# Small molecules in serum from healthy human adults, positive-mode LC-MS

Serum was collected from adults attending pneumology diagnostic centres in Portugal who tested negative on an interferon-gamma release assay (IGRA) for tuberculosis, and served as healthy controls in a tuberculosis biomarker study. Small molecules were extracted with methanol and measured by reversed-phase liquid chromatography with positive-mode electrospray on an Orbitrap mass spectrometer. Compounds were named by matching fragmentation spectra to libraries.

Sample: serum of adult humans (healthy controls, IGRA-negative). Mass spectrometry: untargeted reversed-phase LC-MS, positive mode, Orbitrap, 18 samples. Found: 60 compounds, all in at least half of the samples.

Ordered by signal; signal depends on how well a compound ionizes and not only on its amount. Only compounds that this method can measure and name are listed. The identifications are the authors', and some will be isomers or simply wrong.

• Carnitine
• Phenylalanine
• 5-Aminovaleric acid
• Isoleucine
• Tryptophan
• Proline
• Tyrosine
• Creatinine
• trans-3-Indoleacrylic acid
• Choline
• Stachydrine
• CAR 2:0
• Methionine
• Creatine
• Hypoxanthine
• 4-Guanidinobutyric acid
• Pyroglutamic acid
• Glutamine
• Acetylcholine
• 2-Hydroxycinnamic acid
• Valine
• Arginine
• Lysine
• Pipecolic acid
• Nicotinuric acid
• beta-Alanine
• Leu-Pro
• Trigonelline
• Uric acid
• 4-Acetamidobutanoic acid
• Threonine
• Bilirubin
• CAR 10:0
• Kynurenine
• Phenylacetylglutamine
• 4-Hydroxybenzaldehyde
• 2-Aminooctanoic acid
• Histidine
• CAR 16:0
• S1P
• Aspartyl-Phenylalanine
• Ornithine
• 1-Methylhistidine
• Inosine
• 9-Methyluric acid
• Hippuric acid
• N-Acetyldopamine
• N-Acetylleucine
• N-Acetylornithine
• Cortisol
• CAR 6:0
• N-Acetylserotonin
• Urocanic acid
• N8-Acetylspermidine
• Pyridoxine
• Sphingosine
• Indole-3-acetic acid
• 2-Oxindole
• 4-Pyridoxic acid
• Nicotinic acid

Carnitine, aromatic amino acids, isoleucine and creatinine rank highly, as expected for circulating metabolites that ionize well in positive mode. Several compounds come from diet, such as the coffee alkaloid trigonelline and the citrus betaine stachydrine.